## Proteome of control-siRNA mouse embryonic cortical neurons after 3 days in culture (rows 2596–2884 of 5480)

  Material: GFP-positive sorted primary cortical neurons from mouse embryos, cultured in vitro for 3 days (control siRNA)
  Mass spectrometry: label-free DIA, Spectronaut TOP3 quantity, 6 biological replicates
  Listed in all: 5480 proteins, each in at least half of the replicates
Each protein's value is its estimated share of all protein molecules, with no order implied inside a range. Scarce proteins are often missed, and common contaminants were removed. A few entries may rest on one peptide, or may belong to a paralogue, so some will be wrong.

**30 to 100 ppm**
  Iron-sulfur clusters transporter ABCB7, mitochondrial (Abcb7) [Q61102]
  Palmitoyl-protein thioesterase ABHD10, mitochondrial (Abhd10) [Q6PE15]
  Long-chain specific acyl-CoA dehydrogenase, mitochondrial (Acadl) [P51174]
  Acyl-coenzyme A thioesterase 1 (Acot1) [O55137]
  Acetyl-coenzyme A synthetase, cytoplasmic (Acss2) [Q9QXG4]
  Beta-centractin (Actr1b) [Q8R5C5]
  ADP-dependent glucokinase (Adpgk) [Q8VDL4]
  ADP-ribosylhydrolase ARH3 (Adprs) [Q8CG72]
  AF4/FMR2 family member 4 (Aff4) [Q9ESC8]
  Protein argonaute-2 (Ago2) [Q8CJG0]
  1-acyl-sn-glycerol-3-phosphate acyltransferase gamma (Agpat3) [Q9D517]
  Alkyldihydroxyacetonephosphate synthase, peroxisomal (Agps) [Q8C0I1]
  Axin interactor, dorsalization-associated protein (Aida) [Q8C4Q6]
  RAC-alpha serine/threonine-protein kinase (Akt1) [P31750]
  RAC-beta serine/threonine-protein kinase (Akt2) [Q60823]
  RAC-gamma serine/threonine-protein kinase (Akt3) [Q9WUA6]
  Delta-aminolevulinic acid dehydratase (Alad) [P10518]
  CD166 antigen (Alcam) [Q61490]
  RNA demethylase ALKBH5 (Alkbh5) [Q3TSG4]
  E3 ubiquitin-protein ligase AMFR (Amfr) [Q9R049]
  Ankyrin-2 (Ank2) [Q8C8R3]
  Ankyrin repeat and MYND domain-containing protein 2 (Ankmy2) [Q3TPE9]
  AP-1 complex subunit sigma-2 (Ap1s2) [Q9DB50]
  Rho GTPase-activating protein 21 (Arhgap21) [Q6DFV3]
  Armadillo repeat-containing X-linked protein 1 (Armcx1) [Q9CX83]
  Atlastin-2 (Atl2) [Q6PA06]
  Atlastin-3 (Atl3) [Q91YH5]
  Sodium/potassium-transporting ATPase subunit alpha-3 (Atp1a3) [Q6PIC6]
  Sodium/potassium-transporting ATPase subunit beta-3 (Atp1b3) [P97370]
  BAG family molecular chaperone regulator 4 (Bag4) [Q8CI61]
  Biorientation of chromosomes in cell division protein 1-like 1 (Bod1l) [E9Q6J5]
  Breast cancer metastasis-suppressor 1-like protein (Brms1l) [Q3U1T3]
  Bystin (Bysl) [O54825]
  Caspase activity and apoptosis inhibitor 1 (Caap1) [Q8VDY9]
  Calcium/calmodulin-dependent protein kinase type II subunit delta (Camk2d) [Q6PHZ2]
  Cullin-associated NEDD8-dissociated protein 2 (Cand2) [Q6ZQ73]
  E3 SUMO-protein ligase CBX4 (Cbx4) [O55187]
  Coiled-coil domain-containing protein 43 (Ccdc43) [Q9CR29]
  Coiled-coil domain-containing protein 90B, mitochondrial (Ccdc90b) [Q8C3X2]
  Coiled-coil domain-containing protein 93 (Ccdc93) [Q7TQK5]
  Cyclin-K (Ccnk) [O88874]
  Anaphase-promoting complex subunit CDC26 (Cdc26) [Q99JP4]
  CDP-diacylglycerol--inositol 3-phosphatidyltransferase (Cdipt) [Q8VDP6]
  Phosphatidate cytidylyltransferase 2 (Cds2) [Q99L43]
  Cilia- and flagella-associated protein 36 (Cfap36) [Q8C6E0]
  Chromodomain-helicase-DNA-binding protein 8 (Chd8) [Q09XV5]
  Cytosolic iron-sulfur assembly component 2B (Ciao2b) [Q9D187]
  CAP-Gly domain-containing linker protein 1 (Clip1) [Q922J3]
  CCR4-NOT transcription complex subunit 10 (Cnot10) [Q8BH15]
  Contactin-2 (Cntn2) [Q61330]
  COMM domain-containing protein 10 (Commd10) [Q8JZY2]
  Catechol O-methyltransferase (Comt) [O88587]
  Coordinator of PRMT5 and differentiation stimulator (Coprs) [Q9CQ13]
  Copine-1 (Cpne1) [Q8C166]
  Copine-3 (Cpne3) [Q8BT60]
  Serine/threonine-protein phosphatase CPPED1 (Cpped1) [Q8BFS6]
  Cystatin-C (Cst3) [P21460]
  Cytoplasmic FMR1-interacting protein 1 (Cyfip1) [Q7TMB8]
  Small ribosomal subunit protein mS29 (Dap3) [Q9ER88]
  Dynactin subunit 5 (Dctn5) [Q9QZB9]
  Dynactin subunit 6 (Dctn6) [Q9WUB4]
  DCN1-like protein 5 (Dcun1d5) [Q9CXV9]
  ATP-dependent RNA helicase DHX29 (Dhx29) [Q6PGC1]
  ATP-dependent DNA/RNA helicase DHX36 (Dhx36) [Q8VHK9]
  Divergent protein kinase domain 1B (Dipk1b) [Q99ML4]
  DIS3-like exonuclease 2 (Dis3l2) [Q8CI75]
  DnaJ homolog subfamily B member 1 (Dnajb1) [Q9QYJ3]
  DnaJ homolog subfamily C member 10 (Dnajc10) [Q9DC23]
  DnaJ homolog subfamily C member 17 (Dnajc17) [Q91WT4]
  Dolichol-phosphate mannosyltransferase subunit 3 (Dpm3) [Q9D1Q4]
  Protein C-mannosyl-transferase DPY19L1 (Dpy19l1) [A6X919]
  Dr1-associated corepressor (Drap1) [Q9D6N5]
  3-beta-hydroxysteroid-Delta(8),Delta(7)-isomerase (Ebp) [P70245]
  Proteasome adapter and scaffold protein ECM29 (Ecpas) [Q6PDI5]
  Evolutionarily conserved signaling intermediate in Toll pathway, mitochondrial (Ecsit) [Q9QZH6]
  EEF1A lysine methyltransferase 1 (Eef1akmt1) [Q9CY45]
  Ephrin-B1 (Efnb1) [P52795]
  Eukaryotic translation initiation factor 3 subunit J-A (Eif3j1) [Q3UGC7]
  Eukaryotic translation initiation factor 3 subunit M (Eif3m) [Q99JX4]
  Eukaryotic translation initiation factor 4E-binding protein 2 (Eif4ebp2) [P70445]
  Elongin-A (Eloa) [Q8CB77]
  Endoplasmic reticulum membrane protein complex subunit 7 (Emc7) [Q9EP72]
  Echinoderm microtubule-associated protein-like 1 (Eml1) [Q05BC3]
  ERO1-like protein alpha (Ero1a) [Q8R180]
  Exocyst complex component 6B (Exoc6b) [A6H5Z3]
  Protein FAM117B (Fam117b) [Q3U3E2]
  Constitutive coactivator of PPAR-gamma-like protein 2 (Fam120c) [Q8C3F2]
  Protein FAM3C (Fam3c) [Q91VU0]
  F-box only protein 22 (Fbxo22) [Q78JE5]
  Adrenodoxin, mitochondrial (Fdx1) [P46656]
  Fermitin family homolog 2 (Fermt2) [Q8CIB5]
  Formin-binding protein 4 (Fnbp4) [Q6ZQ03]
  Lysosomal alpha-glucosidase (Gaa) [P70699]
  Polypeptide N-acetylgalactosaminyltransferase 1 (Galnt1) [O08912]
  Gamma-glutamylcyclotransferase (Ggct) [Q9D7X8]
  Golgi-associated plant pathogenesis-related protein 1 (Glipr2) [Q9CYL5]
  Glutaredoxin-1 (Glrx) [Q9QUH0]
  Glutamine synthetase (Glul) [P15105]
  GDP-mannose 4,6 dehydratase (Gmds) [Q8K0C9]
  Guanine nucleotide-binding protein-like 3-like protein (Gnl3l) [Q6PGG6]
  Golgin subfamily A member 5 (Golga5) [Q9QYE6]
  Neuronal membrane glycoprotein M6-b (Gpm6b) [P35803]
  Genetic suppressor element 1 (Gse1) [Q3U3C9]
  Glycogenin-1 (Gyg1) [Q9R062]
  5'-deoxynucleotidase HDDC2 (Hddc2) [Q3SXD3]
  Haloacid dehalogenase-like hydrolase domain-containing protein 2 (Hdhd2) [Q3UGR5]
  E3 ubiquitin-protein ligase HECTD1 (Hectd1) [Q69ZR2]
  Lymphocyte-specific helicase (Hells) [Q60848]
  3-hydroxyisobutyryl-CoA hydrolase, mitochondrial (Hibch) [Q8QZS1]
  Protein Hikeshi (Hikeshi) [Q9DD02]
  Porphobilinogen deaminase (Hmbs) [P22907]
  Hydroxymethylglutaryl-CoA lyase, mitochondrial (Hmgcl) [P38060]
  Heparan sulfate 2-O-sulfotransferase 1 (Hs2st1) [Q8R3H7]
  (3R)-3-hydroxyacyl-CoA dehydrogenase (Hsd17b8) [P50171]
  Heat shock-related 70 kDa protein 2 (Hspa2) [P17156]
  Intraflagellar transport protein 22 homolog (Ift22) [Q9DAI2]
  Cation-independent mannose-6-phosphate receptor (Igf2r) [Q07113]
  NF-kappa-B essential modulator (Ikbkg) [O88522]
  Integrator complex subunit 12 (Ints12) [Q9D168]
  Importin-13 (Ipo13) [Q8K0C1]
  Lysine-specific demethylase 4A (Kdm4a) [Q8BW72]
  Alpha-ketoglutarate dehydrogenase component 4 (Kgd4) [Q9CQX8]
  KH domain-containing, RNA-binding, signal transduction-associated protein 2 (Khdrbs2) [Q9WU01]
  Kinesin-like protein KIF11 (Kif11) [Q6P9P6]
  Kinesin-like protein KIF3A (Kif3a) [P28741]
  Importin subunit alpha-5 (Kpna1) [Q60960]
  KRR1 small subunit processome component homolog (Krr1) [Q8BGA5]
  Ribosomal biogenesis protein LAS1L (Las1l) [A2BE28]
  Leucyl-cystinyl aminopeptidase (Lnpep) [Q8C129]
  Mitotic spindle assembly checkpoint protein MAD1 (Mad1l1) [Q9WTX8]
  Mitotic spindle assembly checkpoint protein MAD2A (Mad2l1) [Q9Z1B5]
  Mitogen-activated protein kinase kinase kinase kinase 5 (Map4k5) [Q8BPM2]
  MAP kinase-activated protein kinase 2 (Mapkapk2) [P49138]
  Serine/threonine-protein kinase MARK2 (Mark2) [Q05512]
  Malonyl-CoA-acyl carrier protein transacylase, mitochondrial (Mcat) [Q8R3F5]
  Methylcrotonoyl-CoA carboxylase subunit alpha, mitochondrial (Mccc1) [Q99MR8]
  Mediator of RNA polymerase II transcription subunit 18 (Med18) [Q9CZ82]
  Protein MEMO1 (Memo1) [Q91VH6]
  Menin (Men1) [O88559]
  Protein-L-histidine N-pros-methyltransferase (Mettl9) [Q9EPL4]
  Melanoma inhibitory activity protein 2 (Mia2) [Q91ZV0]
  Methylmalonyl-CoA mutase, mitochondrial (Mmut) [P16332]
  MOB kinase activator 1B (Mob1b) [Q8BPB0]
  Mannose-P-dolichol utilization defect 1 protein (Mpdu1) [Q9R0Q9]
  Metallophosphoesterase MPPED2 (Mpped2) [Q9CZJ0]
  Myosin phosphatase Rho-interacting protein (Mprip) [P97434]
  MORF4 family-associated protein 1 (Mrfap1) [Q9CQL7]
  Large ribosomal subunit protein uL1m (Mrpl1) [Q99N96]
  Large ribosomal subunit protein uL13m (Mrpl13) [Q9D1P0]
  Large ribosomal subunit protein bL28m (Mrpl28) [Q9D1B9]
  Large ribosomal subunit protein mL37 (Mrpl37) [Q921S7]
  Large ribosomal subunit protein mL62 (Mrpl58) [Q8R035]
  Small ribosomal subunit protein bS1m (Mrps28) [Q9CY16]
  Mitochondrial amidoxime reducing component 2 (Mtarc2) [Q922Q1]
  Protein MTSS 1 (Mtss1) [Q8R1S4]
  Metaxin-1 (Mtx1) [P47802]
  N-alpha-acetyltransferase 10 (Naa10) [Q9QY36]
  Neurochondrin (Ncdn) [Q9Z0E0]
  Nicastrin (Ncstn) [P57716]
  NADH dehydrogenase [ubiquinone] 1 alpha subcomplex subunit 3 (Ndufa3) [Q9CQ91]
  NADH dehydrogenase [ubiquinone] iron-sulfur protein 2, mitochondrial (Ndufs2) [Q91WD5]
  NADH dehydrogenase [ubiquinone] iron-sulfur protein 3, mitochondrial (Ndufs3) [Q9DCT2]
  H/ACA ribonucleoprotein complex subunit 2 (Nhp2) [Q9CRB2]
  Protein Niban 2 (Niban2) [Q8R1F1]
  Nischarin (Nisch) [Q80TM9]
  Polynucleotide 5'-hydroxyl-kinase NOL9 (Nol9) [Q3TZX8]
  COUP transcription factor 1 (Nr2f1) [Q60632]
  GTPase NRas (Nras) [P08556]
  28S rRNA (cytosine-C(5))-methyltransferase (Nsun5) [Q8K4F6]
  Cytosolic Fe-S cluster assembly factor NUBP1 (Nubp1) [Q9R060]
  NudC domain-containing protein 1 (Nudcd1) [Q6PIP5]
  Nucleoporin Nup37 (Nup37) [Q9CWU9]
  Nucleoporin Nup43 (Nup43) [P59235]
  Nuclear valosin-containing protein-like (Nvl) [Q9DBY8]
  Protein OS-9 (Os9) [Q8K2C7]
  Protein kinase C and casein kinase substrate in neurons protein 2 (Pacsin2) [Q9WVE8]
  Protein PALS2 (Pals2) [Q9JLB0]
  mRNA (2'-O-methyladenosine-N(6)-)-methyltransferase (Pcif1) [P59114]
  Prenylcysteine oxidase 1-like (Pcyox1l) [Q8C7K6]
  Protein RRP5 homolog (Pdcd11) [Q6NS46]
  Programmed cell death protein 4 (Pdcd4) [Q61823]
  Retinal rod rhodopsin-sensitive cGMP 3',5'-cyclic phosphodiesterase subunit delta (Pde6d) [O55057]
  3-phosphoinositide-dependent protein kinase 1 (Pdpk1) [Q9Z2A0]
  Proline-, glutamic acid- and leucine-rich protein 1 (Pelp1) [Q9DBD5]
  Pescadillo homolog (Pes1) [Q9EQ61]
  Phosphoglucomutase-1 (Pgm1) [Q9D0F9]
  PHD finger protein 23 (Phf23) [Q8BSN5]
  Type 2 phosphatidylinositol 4,5-bisphosphate 4-phosphatase (Pip4p2) [Q9CZX7]
  Cytoplasmic phosphatidylinositol transfer protein 1 (Pitpnc1) [Q8K4R4]
  Pleckstrin homology domain-containing family F member 2 (Plekhf2) [Q91WB4]
  Plexin-B2 (Plxnb2) [B2RXS4]
  Bifunctional polynucleotide phosphatase/kinase (Pnkp) [Q9JLV6]
  Calcium-independent phospholipase A2-gamma (Pnpla8) [Q8K1N1]
  DNA polymerase delta subunit 3 (Pold3) [Q9EQ28]
  DNA-directed RNA polymerase II subunit RPB9 (Polr2i) [P60898]
  Peptidyl-prolyl cis-trans isomerase-like 3 (Ppil3) [Q9D6L8]
  Serine/threonine-protein phosphatase 1 regulatory subunit 10 (Ppp1r10) [Q80W00]
  Palmitoyl-protein thioesterase 1 (Ppt1) [O88531]
  Protein kinase C alpha type (Prkca) [P20444]
  Proline-rich protein 3 (Prr3) [Q811B5]
  Proteasome inhibitor PI31 subunit (Psmf1) [Q8BHL8]
  Paxillin (Pxn) [Q8VI36]
  Uncharacterized protein FLJ45252 homolog (Q6PIU9)
  Ras-related protein Rab-12 (Rab12) [P35283]
  Ras-related protein Rab-24 (Rab24) [P35290]
  Rab5 GDP/GTP exchange factor (Rabgef1) [Q9JM13]
  Ankycorbin (Rai14) [Q9EP71]
  Putative RNA-binding protein 15B (Rbm15b) [Q6PHZ5]
  RNA-binding protein 27 (Rbm27) [Q5SFM8]
  RNA-binding protein 33 (Rbm33) [Q9CXK9]
  RNA-binding protein 4B (Rbm4b) [Q8VE92]
  Receptor expression-enhancing protein 1 (Reep1) [Q8BGH4]
  RAB11-binding protein RELCH (Relch) [Q148V7]
  RalBP1-associated Eps domain-containing protein 1 (Reps1) [O54916]
  Protein RER1 (Rer1) [Q9CQU3]
  Replication factor C subunit 3 (Rfc3) [Q8R323]
  Replication factor C subunit 4 (Rfc4) [Q99J62]
  Replication factor C subunit 5 (Rfc5) [Q9D0F6]
  Rho-related GTP-binding protein RhoB (Rhob) [P62746]
  RAB7A-interacting MON1-CCZ1 complex subunit 1 (Rimoc1) [Q8BR90]
  Regulator of microtubule dynamics protein 1 (Rmdn1) [Q9DCV4]
  Regulator of microtubule dynamics protein 3 (Rmdn3) [Q3UJU9]
  Ribonuclease H2 subunit A (Rnaseh2a) [Q9CWY8]
  E3 ubiquitin-protein ligase RNF126 (Rnf126) [Q91YL2]
  Reactive oxygen species modulator 1 (Romo1) [P60603]
  Ribosomal protein eL22-like 1 (Rpl22l1) [Q9D7S7]
  Ribonuclease P protein subunit p30 (Rpp30) [O88796]
  Regulation of nuclear pre-mRNA domain-containing protein 2 (Rprd2) [Q6NXI6]
  Active regulator of SIRT1 (Rps19bp1) [Q8C6B9]
  Protein Smaug homolog 2 (Samd4b) [Q80XS6]
  Histone deacetylase complex subunit SAP130 (Sap130) [Q8BIH0]
  Splicing factor, arginine/serine-rich 19 (Scaf1) [Q5U4C3]
  Selenoprotein H (Selenoh) [Q3UQA7]
  Small EDRK-rich factor 2 (Serf2) [P84102]
  Histone-lysine N-methyltransferase SETD7 (Setd7) [Q8VHL1]
  SH3 domain-binding protein 2 (Sh3bp2) [Q06649]
  Endophilin-A1 (Sh3gl2) [Q62420]
  Neutral amino acid transporter A (Slc1a4) [O35874]
  Long-chain fatty acid transport protein 4 (Slc27a4) [Q91VE0]
  Mothers against decapentaplegic homolog 2 (Smad2) [Q62432]
  SWI/SNF-related matrix-associated actin-dependent regulator of chromatin subfamily D member 3 (Smarcd3) [Q6P9Z1]
  Transcription factor SOX-2 (Sox2) [P48432]
  Transcription factor SOX-3 (Sox3) [P53784]
  C-Jun-amino-terminal kinase-interacting protein 4 (Spag9) [Q58A65]
  Cytospin-B (Specc1) [Q5SXY1]
  Squalene monooxygenase (Sqle) [P52019]
  SRC kinase signaling inhibitor 1 (Srcin1) [Q9QWI6]
  SRSF protein kinase 1 (Srpk1) [O70551]
  Calcium-responsive transactivator (Ss18l1) [Q8BW22]
  STAM-binding protein (Stambp) [Q9CQ26]
  Syntaxin-6 (Stx6) [Q9JKK1]
  Transcription elongation factor SPT6 (Supt6h) [Q62383]
  Surfeit locus protein 4 (Surf4) [Q64310]
  Polycomb protein Suz12 (Suz12) [Q80U70]
  Switch-associated protein 70 (Swap70) [Q6A028]
  Synapsin-2 (Syn2) [Q64332]
  Transcription initiation factor TFIID subunit 12 (Taf12) [Q8VE65]
  Tubulin-specific chaperone D (Tbcd) [Q8BYA0]
  Tubulin-specific chaperone E (Tbce) [Q8CIV8]
  Mitochondrial import inner membrane translocase subunit Tim8 A (Timm8a1) [Q9WVA2]
  Complex I assembly factor TIMMDC1, mitochondrial (Timmdc1) [Q8BUY5]
  TIMELESS-interacting protein (Tipin) [Q91WA1]
  Tight junction protein 2 (Tjp2) [Q9Z0U1]
  Talin-1 (Tln1) [P26039]
  Transmembrane protein 209 (Tmem209) [Q8BRG8]
  Transmembrane protein 230 (Tmem230) [Q8CIB6]
  Cell cycle control protein 50A (Tmem30a) [Q8VEK0]
  Target of EGR1 protein 1 (Toe1) [Q9D2E2]
  TRAF-type zinc finger domain-containing protein 1 (Trafd1) [Q3UDK1]
  Transcription intermediary factor 1-alpha (Trim24) [Q64127]
  tRNA (adenine(58)-N(1))-methyltransferase non-catalytic subunit TRM6 (Trmt6) [Q8CE96]
  U5 small nuclear ribonucleoprotein TSSC4 (Tssc4) [Q9JHE7]
  Dolichyl-diphosphooligosaccharide--protein glycosyltransferase subunit TUSC3 (Tusc3) [Q8BTV1]
  Ubiquitin-protein ligase E3C (Ube3c) [Q80U95]
  RING finger protein unkempt homolog (Unk) [Q8BL48]
  Unconventional prefoldin RPB5 interactor (Uri1) [Q3TLD5]
  Ubiquitin carboxyl-terminal hydrolase 19 (Usp19) [Q3UJD6]
  Ubiquitin carboxyl-terminal hydrolase 48 (Usp48) [Q3V0C5]
  U3 small nucleolar RNA-associated protein 14 homolog A (Utp14a) [Q640M1]
  Synaptic vesicle membrane protein VAT-1 homolog-like (Vat1l) [Q80TB8]
  Vacuolar protein sorting-associated protein 11 homolog (Vps11) [Q91W86]
  Vacuolar protein sorting-associated protein 16 homolog (Vps16) [Q920Q4]
  Vacuolar protein sorting-associated protein 33A (Vps33a) [Q9D2N9]
  Vacuolar protein sorting-associated protein 51 homolog (Vps51) [Q3UVL4]
  WW domain-binding protein 4 (Wbp4) [Q61048]
  Ribosome biogenesis protein WDR12 (Wdr12) [Q9JJA4]
  Exportin-T (Xpot) [Q9CRT8]
  Zinc finger protein 148 (Znf148) [Q61624]
  Zinc finger protein 608 (Znf608) [Q56A10]